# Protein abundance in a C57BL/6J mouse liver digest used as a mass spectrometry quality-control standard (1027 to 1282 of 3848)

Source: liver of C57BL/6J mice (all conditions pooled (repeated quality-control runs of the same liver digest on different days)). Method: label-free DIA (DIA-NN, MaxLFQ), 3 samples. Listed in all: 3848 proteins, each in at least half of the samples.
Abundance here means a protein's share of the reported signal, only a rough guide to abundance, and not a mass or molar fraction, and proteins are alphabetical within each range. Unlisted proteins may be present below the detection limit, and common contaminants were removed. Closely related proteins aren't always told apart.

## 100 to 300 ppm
Acad9
Acot12
Aimp1
Anpep
Anxa2
Anxa7
Ap1b1
Apoa2
Apoc1
As3mt
Atp1b3
Cap1
Capzb
Cers2
Chchd3
Cpq
Cse1l
Cyp17a1
Cyp2d11
Cyp4a10
Ddi2
Ddx1
Dglucy
Eefsec
Eif2b4
Eif4h
Enpep
Fggy
Fkbp5
Flnb
Gfus
Ggct
Glrx3
Hao1
Hdhd2
Hnrnpf
Hsd3b3
Ido2
Inhca
Kars1
Kdm1a
Ldhd
Mcts1
Micos13
Nampt
Napa
Nars1
Ndufa11
Nipsnap3b
Pcbp2
Pdcd6
Pgam2
Pigr
Plec
Poldip2
Ppm1a
Psmb3
Psmc4
Pura
Rpl37a
Rplp1
Sacm1l
Sec11a
Sec13
Sepsecs
Skp1
Slc22a1
Snx3
Sri
Strn4
Sult1b1
Tm7sf2
Tomm22
Tomm70
Vcl
Ywhaq

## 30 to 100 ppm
A1cf
Abcc2
Abce1
Acacb
Acnat1
Acot4
Acot7
Acp5
Acp6
Acss3
Adhfe1
Adi1
Afmid
Agk
Ahsa1
Akr1b1
Alyref
Anxa11
Ap2b1
Apoo
Arcn1
Arf5
Arl1
Arl6ip5
Arl8b
Asph
Atp6v1a
Bcap31
Bckdhb
Blvra
Btf3l4
Carhsp1
Cd38
Cdh2
Clic1
Clybl
Commd3
Cope
Copz1
Coq7
Coro1c
Cotl1
Cryzl2
Ctnnb1
Ctnnd1
Ctsz
Cyp2b19
Cyp3a25
Cyp4v2
Dazap1
Ddb1
Ddc
Dera
Dhtkd1
Dnaja1
Dsp
Ebp
Egfr
Ehd3
Ehd4
Eif3d
Eif3e
Eif3f
Eif3g
Elavl1
Erbb2
Faah
Fads1
Fahd1
Fdxr
Fga
Fkbp8
Flna
Gart
Gfm1
Gnai2
Gne
Gnpnat1
Gpam
Gphn
Hnrnpa0
Hp1bp3
Hprt1
Hsd3b7
Iars1
Ide
Ilf3
Impa1
Irgm1
Itgb1
Itih1
Kng1
L2hgdh
Letm1
Lgals1
Lmnb2
Lpcat3
Lrp1
Lrpprc
Manf
Mgat2
Mgll
Mlec
Mri1
Mrpl17
Msn
Mtap
Myg1
Myh11
Myo1b
Naga
Nat8f1
Naxd
Ncln
Ndufab1
Ndufb11
Ndufb2
Ndufs6
Nras
Nsfl1c
Nsun2
Nudt19
Pdk1
Pdlim1
Pdzk1
Pkm
Ppid
Ppp2cb
Prxl2a
Psmd1
Psmd11
Psmd12
Psmd13
Psmd7
Rab2a
Rala
Rars1
Rbmxl1
Rhog
Rhot1
Rmdn3
Rps27
Rps29
Rtn4ip1
Sars1
Scly
Scpep1
Scrn2
Sec24a
Septin9
Serbp1
Set
Sgta
Shpk
Slc29a1
Slc6a12
Slco1b2
Soat2
Stbd1
Sub1
Sult3a1
Tbcel
Thrap3
Timm44
Tm9sf4
Tmod3
Tpd52l2
Tpmt
Tra2b
Twf1
Txndc12
Ube2d2
Uchl3
Ugt1a9
Upb1
Urod
Vat1
Vps4b
Wars1
Ywhah